**Metabolite changes in DSS-treated mouse colon after intestinal epithelial TIGAR deletion**

Mice with TIGAR deleted only in intestinal epithelial cells (TIGAR floxed crossed with Villin1-Cre) were compared with floxed controls lacking Cre, with both groups given 2.5% dextran sulfate sodium (DSS) in drinking water for 5 days to induce colitis. TIGAR normally lowers glycolytic flux and favours the pentose phosphate pathway, which generates NADPH for glutathione recycling and antioxidant defence. Whole colon was extracted in cold methanol and analysed by HILIC LC-MS in negative ion mode.

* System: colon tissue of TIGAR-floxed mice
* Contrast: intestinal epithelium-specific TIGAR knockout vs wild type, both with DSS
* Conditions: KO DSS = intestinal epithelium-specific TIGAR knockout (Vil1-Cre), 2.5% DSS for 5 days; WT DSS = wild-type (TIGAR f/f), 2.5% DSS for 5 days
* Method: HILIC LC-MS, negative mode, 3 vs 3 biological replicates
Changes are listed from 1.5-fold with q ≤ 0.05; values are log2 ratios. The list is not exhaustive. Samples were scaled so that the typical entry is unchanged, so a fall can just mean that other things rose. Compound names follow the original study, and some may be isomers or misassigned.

Of 174 compounds tested, 32 were higher and 16 lower in “KO DSS” than in “WT DSS”.

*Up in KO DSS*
compound,log2 fold change
ATP,+2.4
UDP-glucuronic acid,+1.9
Dihomo-gamma-linolenic acid,+1.9
NADP+,+1.8
GDP-mannose,+1.8
GDP-fucose,+1.6
Hippuric acid,+1.5
Succinic acid,+1.4
Malonic acid,+1.3
ADP,+1.2
Adrenic acid,+1.2
3-Hydroxybutyric acid,+1.2
Histidine,+1.2
Itaconic acid,+1.1
Threonic acid,+1.1
Docosahexaenoic acid,+1.0
Hypotaurine,+0.8
FAD,+0.8
IMP,+0.8
Ascorbic acid 2-sulfate,+0.8
Asparagine,+0.8
6-Phosphogluconic acid,+0.8
UDP-N-acetylglucosamine,+0.8
3-Phosphoglyceric acid,+0.8
Ascorbic acid,+0.7
1-Methylhistidine,+0.7
Succinic semialdehyde,+0.7
Fructose,+0.6
3-Hydroxy-3-methylglutaric acid,+0.6
Cyclic ADP-ribose,+0.6
5-Aminovaleric acid,+0.6
NAD+,+0.6

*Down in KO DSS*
name,log2 fold change
Glutathione,-2.7
Salicylic acid,-2.7
Heptanoic acid,-1.6
5-Hydroxyindoleacetic acid,-1.6
Citraconic acid,-1.4
Deoxycholic acid,-1.4
Crotonic acid,-1.4
"Threonic acid 1,4-lactone",-1.4
Uric acid,-1.3
Cysteinesulfinic acid,-1.2
N-Formylmethionine,-1.2
Isobutyric acid,-1.2
Stearic acid,-1.1
N-Acetylglycine,-1.0
Caprylic acid,-1.0
Ribose 5-phosphate,-1.0

Reduced glutathione is lower in the knockout while NADP+ and 6-phosphogluconate are higher, which fits a reduced capacity to regenerate NADPH under colitis stress. ATP, ADP and several nucleotide sugars (UDP-glucuronic acid, GDP-mannose, GDP-fucose, UDP-N-acetylglucosamine) are also higher. The deletion affects only the epithelium, but whole inflamed colon was sampled, so immune and stromal cells contribute.